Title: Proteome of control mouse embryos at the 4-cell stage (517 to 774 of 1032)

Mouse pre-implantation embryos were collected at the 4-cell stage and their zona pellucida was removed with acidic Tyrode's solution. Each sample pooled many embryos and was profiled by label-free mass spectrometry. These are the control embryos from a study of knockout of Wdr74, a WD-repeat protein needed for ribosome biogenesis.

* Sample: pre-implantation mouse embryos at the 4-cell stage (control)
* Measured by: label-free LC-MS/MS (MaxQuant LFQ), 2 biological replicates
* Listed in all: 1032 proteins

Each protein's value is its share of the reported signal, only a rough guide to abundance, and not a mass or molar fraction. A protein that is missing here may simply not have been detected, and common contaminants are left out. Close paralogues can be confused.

Guanine nucleotide-binding protein G(i) subunit alpha-2 (Gnai2/Gnai1): 67 ppm; Small ribosomal subunit protein uS10 (Rps20): 67 ppm; Ras-related protein Rab-1A (Rab1a): 66 ppm; Transmembrane emp24 domain-containing protein 9 (Tmed9): 66 ppm; ATP-dependent RNA helicase DDX1 (Ddx1): 66 ppm; Transmembrane emp24 domain-containing protein 10 (Tmed10): 66 ppm; Phosphatidylinositol 3-kinase regulatory subunit alpha (Pik3r1): 66 ppm; Coatomer subunit zeta-1 (Copz1): 66 ppm; NADH-cytochrome b5 reductase 3 (Cyb5r3): 65 ppm; Heterogeneous nuclear ribonucleoprotein U (Hnrnpu): 65 ppm; Stomatin-like protein 2, mitochondrial (Stoml2): 64 ppm; Dolichyl-diphosphooligosaccharide--protein glycosyltransferase subunit 2 (Rpn2): 64 ppm; Kinectin (Ktn1): 63 ppm; Heterogeneous nuclear ribonucleoproteins C1/C2 (Hnrnpc): 63 ppm; ATPase GET3 (Get3): 63 ppm; Eukaryotic translation initiation factor 3 subunit C (Eif3c): 63 ppm; Glutathione S-transferase LANCL1 (Lancl1): 63 ppm; Developmental pluripotency-associated protein 5A (Dppa5a/Dppa5b): 62 ppm; Glutathione S-transferase theta-2 (Gstt2): 62 ppm; MICOS complex subunit Mic25 (Chchd6): 62 ppm; Glycerol-3-phosphate phosphatase (Pgp): 61 ppm; Elongation factor 1-beta (Eef1b): 61 ppm; Glutamine--fructose-6-phosphate aminotransferase [isomerizing] 1 (Gfpt1): 61 ppm.
V-type proton ATPase subunit E 1 (Atp6v1e1): 61 ppm; CTP synthase 2 (Ctps2): 61 ppm; Electron transfer flavoprotein subunit alpha, mitochondrial (Etfa): 60 ppm; Vacuolar protein sorting-associated protein 26A (Vps26a): 60 ppm; Monofunctional C1-tetrahydrofolate synthase, mitochondrial (Mthfd1l): 59 ppm; COP9 signalosome complex subunit 8 (Cops8): 59 ppm; Tumor protein D52 (Tpd52): 59 ppm; Mitochondrial fission 1 protein (Fis1): 58 ppm; 26S proteasome regulatory subunit 10B (Psmc6): 58 ppm; Histone acetyltransferase type B catalytic subunit (Hat1): 58 ppm; Trifunctional enzyme subunit beta, mitochondrial (Hadhb): 58 ppm; F-actin-capping protein subunit alpha-2 (Capza2): 58 ppm; 3-hydroxyacyl-CoA dehydrogenase type-2 (Hsd17b10): 58 ppm; Thiopurine S-methyltransferase (Tpmt): 57 ppm; Serine protease HTRA2, mitochondrial (Htra2): 57 ppm; Transmembrane protein 14C (Tmem14c): 57 ppm; EH domain-containing protein 4 (Ehd4): 57 ppm; Eukaryotic translation initiation factor 1A, X-chromosomal (Eif1ax/Eif1a): 57 ppm; Ribonucleoside-diphosphate reductase subunit M2 B (Rrm2b): 56 ppm; Eukaryotic elongation factor 2 kinase (Eef2k): 56 ppm; Pyridoxal-dependent decarboxylase domain-containing protein 1 (Pdxdc1): 55 ppm; Proteasome subunit beta type-1 (Psmb1): 55 ppm; Proteasome subunit alpha type-4 (Psma4): 55 ppm.
Protein VAC14 homolog (Vac14): 54 ppm; Vinculin (Vcl): 54 ppm; Hypoxanthine-guanine phosphoribosyltransferase (Hprt1): 54 ppm; Actin-related protein 2/3 complex subunit 2 (Arpc2): 54 ppm; Glycerol-3-phosphate dehydrogenase 1-like protein (Gpd1l): 54 ppm; Large ribosomal subunit protein eL30 (Rpl30): 54 ppm; Rap1 GTPase-GDP dissociation stimulator 1 (Rap1gds1): 54 ppm; Importin subunit alpha-7 (Kpna6): 53 ppm; Sorting and assembly machinery component 50 homolog (Samm50): 53 ppm; Heat shock 70 kDa protein 1A (Hspa1a/Hspa1b): 53 ppm; Unconventional myosin-Vb (Myo5b): 53 ppm; Succinate--CoA ligase [ADP-forming] subunit beta, mitochondrial (Sucla2): 52 ppm; Hsp90 co-chaperone Cdc37 (Cdc37): 51 ppm; Citramalyl-CoA lyase, mitochondrial (Clybl): 51 ppm; V-type proton ATPase subunit H (Atp6v1h): 51 ppm; UMP-CMP kinase (Cmpk1): 51 ppm; Mitochondrial ornithine transporter 1 (Slc25a15): 51 ppm; Electron transfer flavoprotein subunit beta (Etfb): 51 ppm; Solute carrier family 12 member 9 (Slc12a9): 50 ppm; Afadin (Afdn): 50 ppm; Kinesin-like protein KIF23 (Kif23): 50 ppm; Heat shock-related 70 kDa protein 2 (Hspa2): 50 ppm; Cyclin-dependent kinase 5 (Cdk5): 49 ppm.
Phosphatidylinositol-3-phosphatase SAC1 (Sacm1l): 49 ppm; F-actin-capping protein subunit beta (Capzb): 49 ppm; Golgi resident protein GCP60 (Acbd3): 49 ppm; Eukaryotic peptide chain release factor subunit 1 (Etf1): 49 ppm; Eukaryotic translation initiation factor 4 gamma 1 (Eif4g1): 48 ppm; Protein SEC13 homolog (Sec13): 48 ppm; SUMO-activating enzyme subunit 1 (Sae1): 48 ppm; Histone H2A type 1-F (Hist1h2af/H2ac12/H2aj/…): 48 ppm; DnaJ homolog subfamily B member 4 (Dnajb4): 48 ppm; Cytochrome b5 (Cyb5a): 48 ppm; Microtubule-associated protein RP/EB family member 1 (Mapre1): 48 ppm; 26S proteasome non-ATPase regulatory subunit 13 (Psmd13): 48 ppm; Histone H3.2 (H3c2/H3c1/H3-3a/…): 47 ppm; Bifunctional phosphoribosylaminoimidazole carboxylase/phosphoribosylaminoimidazole succinocarboxamide synthetase (Paics): 46 ppm; Eukaryotic translation initiation factor 5 (Eif5): 46 ppm; Mitotic checkpoint protein BUB3 (Bub3): 45 ppm; Proteasome subunit beta type-4 (Psmb4): 45 ppm; Aspartate--tRNA ligase, cytoplasmic (Dars1): 45 ppm; Chloride intracellular channel protein 4 (Clic4): 45 ppm; Phosphoglycerate mutase 1 (Pgam1): 44 ppm; RNA-splicing ligase RtcB homolog (Rtcb): 44 ppm; Golgi reassembly-stacking protein 2 (Gorasp2): 44 ppm; 2-amino-3-ketobutyrate coenzyme A ligase, mitochondrial (Gcat): 44 ppm.
Peroxisomal membrane protein PEX14 (Pex14): 44 ppm; Protein transport protein Sec23A (Sec23a): 44 ppm; Small ribosomal subunit protein eS1 (Rps3a): 43 ppm; DNA replication licensing factor MCM3 (Mcm3): 43 ppm; Polyadenylate-binding protein-interacting protein 1 (Paip1): 43 ppm; Ubiquitin carboxyl-terminal hydrolase 14 (Usp14): 43 ppm; Ubiquitin domain-containing protein UBFD1 (Ubfd1): 43 ppm; DNA-directed RNA polymerase II subunit RPB7 (Polr2g): 43 ppm; Ras GTPase-activating-like protein IQGAP1 (Iqgap1): 43 ppm; Vacuolar ATPase assembly protein VMA22 (Vma22): 43 ppm; Large ribosomal subunit protein eL22 (Rpl22): 42 ppm; Heterogeneous nuclear ribonucleoprotein D0 (Hnrnpd): 42 ppm; MMS19 nucleotide excision repair protein homolog (Mms19): 42 ppm; Proteasomal ubiquitin receptor ADRM1 (Adrm1): 42 ppm; V-type proton ATPase subunit C 1 (Atp6v1c1): 42 ppm; Cingulin (Cgn): 42 ppm; Astacin-like metalloendopeptidase (Astl): 42 ppm; Geranylgeranyl transferase type-2 subunit alpha (Rabggta): 42 ppm; 26S proteasome non-ATPase regulatory subunit 1 (Psmd1): 42 ppm; Adenylosuccinate lyase (Adsl): 42 ppm; Coatomer subunit gamma-2 (Copg2): 42 ppm; Spliceosome associated factor 3, U4/U6 recycling protein (Sart3): 42 ppm; ATP synthase F(1) complex subunit delta, mitochondrial (Atp5f1d): 41 ppm.
Chronophin (Pdxp): 41 ppm; 26S proteasome regulatory subunit 8 (Psmc5): 40 ppm; Heat shock protein 75 kDa, mitochondrial (Trap1): 40 ppm; Nucleophosmin (Npm1): 40 ppm; Replication protein A 70 kDa DNA-binding subunit (Rpa1): 40 ppm; Cytosolic acyl coenzyme A thioester hydrolase (Acot7): 40 ppm; DNA replication licensing factor MCM6 (Mcm6): 40 ppm; Vesicular integral-membrane protein VIP36 (Lman2): 40 ppm; Tyrosine-protein phosphatase non-receptor type 11 (Ptpn11): 40 ppm; E3 ubiquitin-protein ligase ARIH1 (Arih1): 39 ppm; Neutral alpha-glucosidase AB (Ganab): 39 ppm; Sterol carrier protein 2 (Scp2): 39 ppm; Eukaryotic translation initiation factor 2 subunit 2 (Eif2s2): 39 ppm; Calcium/calmodulin-dependent protein kinase type II subunit gamma (Camk2g): 39 ppm; Calpain-1 catalytic subunit (Capn1): 39 ppm; Acidic leucine-rich nuclear phosphoprotein 32 family member B (Anp32b): 38 ppm; NADH-ubiquinone oxidoreductase 75 kDa subunit, mitochondrial (Ndufs1): 38 ppm; Phenylalanine--tRNA ligase beta subunit (Farsb): 38 ppm; Ras GTPase-activating protein-binding protein 2 (G3bp2): 38 ppm; Serine-threonine kinase receptor-associated protein (Strap): 38 ppm; T-cell leukemia/lymphoma protein 1A (Tcl1a): 37 ppm; Hydroxymethylglutaryl-CoA synthase, cytoplasmic (Hmgcs1): 37 ppm; Ski oncogene (Ski): 37 ppm.
Small glutamine-rich tetratricopeptide repeat-containing protein alpha (Sgta): 37 ppm; Ras-related protein Rab-5C (Rab5c): 37 ppm; 26S proteasome non-ATPase regulatory subunit 6 (Psmd6): 37 ppm; Peptidyl-prolyl cis-trans isomerase D (Ppid): 37 ppm; S-formylglutathione hydrolase (Esd): 37 ppm; Cysteine--tRNA ligase, cytoplasmic (Cars1): 36 ppm; Protein ERGIC-53 (Lman1): 36 ppm; Nuclear transport factor 2 (Nutf2): 36 ppm; Phosphatidate phosphatase LPIN2 (Lpin2): 36 ppm; Coatomer subunit epsilon (Cope): 36 ppm; Catenin alpha-1 (Ctnna1): 36 ppm; FACT complex subunit SSRP1 (Ssrp1): 36 ppm; Transmembrane 9 superfamily member 2 (Tm9sf2): 36 ppm; Unconventional myosin-VI (Myo6): 35 ppm; Large proline-rich protein BAG6 (Bag6): 35 ppm; Heterogeneous nuclear ribonucleoprotein A3 (Hnrnpa3): 35 ppm; Eukaryotic translation initiation factor 6 (Eif6): 35 ppm; Dual specificity mitogen-activated protein kinase kinase 4 (Map2k4): 35 ppm; DnaJ homolog subfamily A member 3, mitochondrial (Dnaja3): 34 ppm; Clathrin light chain B (Cltb): 34 ppm; Cytochrome c oxidase subunit 5A, mitochondrial (Cox5a): 34 ppm; ATP-citrate synthase (Acly): 34 ppm; Propionyl-CoA carboxylase beta chain, mitochondrial (Pccb): 33 ppm.
Disks large-associated protein 4 (Dlgap4): 33 ppm; Mitochondrial proton/calcium exchanger protein (Letm1): 33 ppm; Cysteine desulfurase (Nfs1): 33 ppm; 3-ketoacyl-CoA thiolase A, peroxisomal (Acaa1a): 33 ppm; SERPINE1 mRNA-binding protein 1 (Serbp1): 33 ppm; Receptor expression-enhancing protein 5 (Reep5): 33 ppm; Coiled-coil-helix-coiled-coil-helix domain-containing protein 2 (Chchd2): 33 ppm; Poly(rC)-binding protein 2 (Pcbp2/Pcbp3): 33 ppm; Microtubule-associated protein RP/EB family member 2 (Mapre2): 33 ppm; Ribonucleoside-diphosphate reductase subunit M2 (Rrm2): 33 ppm; N-acetylneuraminate-9-phosphate synthase (Nans): 32 ppm; NAD kinase 2, mitochondrial (Nadk2): 32 ppm; 3-hydroxyisobutyrate dehydrogenase, mitochondrial (Hibadh): 32 ppm; S-methyl-5'-thioadenosine phosphorylase (Mtap): 32 ppm; Large ribosomal subunit protein P2 (Rplp2): 32 ppm; Threonine--tRNA ligase 1, cytoplasmic (Tars1): 32 ppm; Vacuolar protein sorting-associated protein VTA1 homolog (Vta1): 32 ppm; Perilipin-3 (Plin3): 31 ppm; Pre-mRNA-splicing regulator WTAP (Wtap): 31 ppm; AP-1 complex subunit mu-2 (Ap1m2): 31 ppm; Peptidyl-prolyl cis-trans isomerase FKBP2 (Fkbp2): 31 ppm; ADP-dependent glucokinase (Adpgk): 31 ppm; Splicing factor 3B subunit 3 (Sf3b3): 31 ppm.
Peptide-N(4)-(N-acetyl-beta-glucosaminyl)asparagine amidase (Ngly1): 31 ppm; Dynactin subunit 1 (Dctn1): 31 ppm; CXXC motif containing zinc binding protein (Czib): 31 ppm; 2-iminobutanoate/2-iminopropanoate deaminase (Rida): 31 ppm; Isocitrate dehydrogenase [NAD] subunit gamma 1, mitochondrial (Idh3g): 30 ppm; CCHC-type zinc finger nucleic acid binding protein (Cnbp): 30 ppm; Protein FAM3C (Fam3c): 30 ppm; Citron Rho-interacting kinase (Cit): 30 ppm; N-acetyltaurine hydrolase (Pter): 30 ppm; Beta-actin-like protein 2 (Actbl2): 30 ppm; Dynein axonemal assembly factor 5 (Dnaaf5): 29 ppm; Ubiquitin carboxyl-terminal hydrolase MINDY-3 (Mindy3): 29 ppm; Small ribosomal subunit protein eS12 (Rps12): 29 ppm; Mitogen-activated protein kinase 1 (Mapk1): 29 ppm; (E3-independent) E2 ubiquitin-conjugating enzyme UBE2O (Ube2o): 29 ppm; Tryptophan--tRNA ligase, cytoplasmic (Wars1): 28 ppm; Calcium uptake protein 2, mitochondrial (Micu2): 28 ppm; Erlin-2 (Erlin2/Erlin1): 28 ppm; Cytochrome c oxidase subunit NDUFA4 (Ndufa4): 28 ppm; Prefoldin subunit 6 (Pfdn6): 27 ppm; Lysine--tRNA ligase (Kars1): 27 ppm; Phosphatidylinositol 4,5-bisphosphate 3-kinase catalytic subunit delta isoform (Pik3cd): 27 ppm; Spectrin alpha chain, non-erythrocytic 1 (Sptan1): 27 ppm.
Vigilin (Hdlbp): 27 ppm; AP-1 complex subunit mu-1 (Ap1m1): 27 ppm; C-terminal-binding protein 2 (Ctbp2): 26 ppm; Leucine--tRNA ligase, cytoplasmic (Lars1): 26 ppm; Cysteine and histidine-rich domain-containing protein 1 (Chordc1): 26 ppm; Nuclear pore complex protein Nup93 (Nup93): 26 ppm; Nicastrin (Ncstn): 26 ppm; Proteasome subunit alpha type-1 (Psma1): 26 ppm; Ubiquitin carboxyl-terminal hydrolase 28 (Usp28): 26 ppm; Small ribosomal subunit protein eS19 (Rps19): 26 ppm; RNA-binding protein FXR1 (Fxr1): 26 ppm; CCR4-NOT transcription complex subunit 1 (Cnot1): 26 ppm; Rho GTPase-activating protein 1 (Arhgap1): 26 ppm; Vacuolar ATPase assembly integral membrane protein Vma21 (Vma21): 26 ppm; Phosphoinositide 3-kinase regulatory subunit 4 (Pik3r4): 26 ppm; Eukaryotic translation initiation factor 3 subunit B (Eif3b): 26 ppm; Alpha-soluble NSF attachment protein (Napa): 26 ppm; Dipeptidyl peptidase 3 (Dpp3): 26 ppm; Protein disulfide isomerase Creld2 (Creld2): 26 ppm; Tumor protein D54 (Tpd52l2): 25 ppm; AP-2 complex subunit alpha-1 (Ap2a1): 25 ppm; E3 ubiquitin-protein ligase CHIP (Stub1): 25 ppm; DNA replication licensing factor MCM5 (Mcm5): 25 ppm.
Protein deacetylase HDAC6 (Hdac6): 25 ppm; Translin (Tsn): 25 ppm; Hippocalcin-like protein 1 (Hpcal1): 24 ppm; Aminoacyl tRNA synthase complex-interacting multifunctional protein 1 (Aimp1): 24 ppm; Starch-binding domain-containing protein 1 (Stbd1): 24 ppm; Ubiquitin thioesterase otulin (Otulin): 24 ppm; Adapter molecule crk (Crk): 24 ppm; DNA-directed RNA polymerase II subunit RPB4 (Polr2d): 24 ppm; Oxysterol-binding protein 1 (Osbp): 24 ppm; Dephospho-CoA kinase domain-containing protein (Dcakd): 24 ppm; ADP-ribosylation factor-like protein 2 (Arl2): 23 ppm; Fibronectin type III and SPRY domain-containing protein 1 (Fsd1): 23 ppm; Syntaxin-5 (Stx5): 23 ppm; Ras-related protein Rab-4A (Rab4a): 23 ppm; Bifunctional coenzyme A synthase (Coasy): 23 ppm; Actin-related protein 2/3 complex subunit 5-like protein (Arpc5l): 23 ppm; Tripartite motif-containing protein 43B (Trim43b/Trim43c): 23 ppm; Succinate dehydrogenase [ubiquinone] iron-sulfur subunit, mitochondrial (Sdhb): 23 ppm; Cysteine dioxygenase type 1 (Cdo1): 23 ppm; NIF3-like protein 1 (Nif3l1): 23 ppm; Eukaryotic translation initiation factor 3 subunit G (Eif3g): 22 ppm; Ectonucleoside triphosphate diphosphohydrolase 6 (Entpd6): 22 ppm; DNA replication licensing factor MCM2 (Mcm2): 22 ppm.
ELMO domain-containing protein 2 (Elmod2): 22 ppm; NADH dehydrogenase [ubiquinone] iron-sulfur protein 3, mitochondrial (Ndufs3): 22 ppm; Isoleucine--tRNA ligase, mitochondrial (Iars2): 22 ppm; RNA binding motif protein, X-linked-like-1 (Rbmxl1/Rbmx): 21 ppm; Armadillo repeat-containing protein 10 (Armc10): 21 ppm.